== Usp53 (Ubiquitin carboxyl-terminal hydrolase 53) in Mus musculus ==

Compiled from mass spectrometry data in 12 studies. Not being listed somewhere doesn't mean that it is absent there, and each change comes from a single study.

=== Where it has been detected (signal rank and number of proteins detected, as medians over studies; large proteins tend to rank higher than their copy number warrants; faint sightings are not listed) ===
• colon epithelial cells [rank 3600 of 7300 (2 studies, 3400 to 3700)]
• glomeruli [rank 5900 of 9700 (1 study)]
• hepatoma cells [rank 5700 of 8600 (1 study)]

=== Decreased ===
• EpCAM+ colonic epithelial cells sorted from distal colon of C57BL/6 mice; wild-type C. rodentium-attached cells (6 dpi) vs uninfected: 1.7-fold (n=3)
• EpCAM+ colonic epithelial cells sorted from distal colon of C57BL/6 mice; CRM12 C. rodentium-attached cells (6 dpi) vs uninfected: 1.5-fold (n=3)
• mouse Hepa1-6 hepatoma cells; 6-AN/Cys@ZIF-8 (24 h) vs untreated: 1.5-fold (n=4)
• intestinal epithelial cells isolated from the colon of mice; wild-type Citrobacter rodentium infection vs uninfected: 1.3-fold (n=2)
• quiescent primary lung fibroblasts from mice, grown to confluence in culture; 32 °C vs 37 °C, both in 350 mOsm/l medium: 1.4-fold (n=2)

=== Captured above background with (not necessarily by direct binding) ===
• streptavidin pull-downs of biotinylated proteins from cortex of adult mice with astrocyte-specific AAV expression; astrocyte TurboID pull-down vs tdTomato control pull-down, both PBS-injected: 3.3-fold (n=3)
• biotinylated proteins captured from hippocampal CA1 pyramidal neurons of mice; PSD95 intrabody-TurboID vs control TurboID, wild-type mice, 1 month: 2.5-fold (n=4)
• biotinylated proteins captured from hippocampal CA1 pyramidal neurons of mice; PSD95 intrabody-TurboID vs control TurboID, wild-type mice, 6 months: quantified only in WT 6m PSD95 (n=4)
• biotinylated proteins captured from hippocampal CA1 of mice; PSD95-TurboID in stratum oriens vs control TurboID: quantified only in Stratum oriens (n=4)
• biotinylated proteins captured from hippocampal CA1 of mice; PSD95-TurboID in stratum radiatum vs control TurboID: quantified only in Stratum radiatum (n=4); this study has 2 more such comparisons
• streptavidin pull-downs from biotin-labelled mouse IMCD3 cells; cilia-targeted BioID2 vs BioID2 alone, both wild type: 6.9-fold (n=6, technical repeats)

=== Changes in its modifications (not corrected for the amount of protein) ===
• S490 phosphorylation (P15975): quiescent primary lung fibroblasts from mice, grown to confluence in culture; 32 °C vs 37 °C, both in 350 mOsm/l medium: 1.8-fold lower (n=2)
• Y804 phosphotyrosine (P15975): mouse NMuMG mammary epithelial cells stably expressing the indicated construct; Fgfr2 lacking exon 18 vs full-length Fgfr2: 2.2-fold lower (n=3)